## TGGT1_293180 NADP-specific glutamate dehydrogenase, Toxoplasma gondii [S7VXB8]

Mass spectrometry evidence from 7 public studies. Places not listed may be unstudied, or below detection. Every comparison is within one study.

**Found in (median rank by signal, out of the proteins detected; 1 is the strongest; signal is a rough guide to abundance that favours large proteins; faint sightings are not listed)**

- tachyzoites — no. 180 of 4400 (3 studies, 120 to 190)
- cultured cells — no. 170 of 2600 (1 study)

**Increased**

- Toxoplasma gondii infection vs uninfected [cultured human cells]: quantified only in infected (n=6)

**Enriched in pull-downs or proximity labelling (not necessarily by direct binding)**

- CRMPB-TurboID biotinylation vs untagged control [streptavidin pull-downs from extracellular Toxoplasma gondii RH tachyzoites after biotin labelling]: quantified only in CRMPB-TurboID (n=2)
- TgTEP-TurboID vs wild type, 30 min biotin [streptavidin pull-downs of biotinylated proteins from Toxoplasma gondii RH tachyzoites]: 64× (n=3)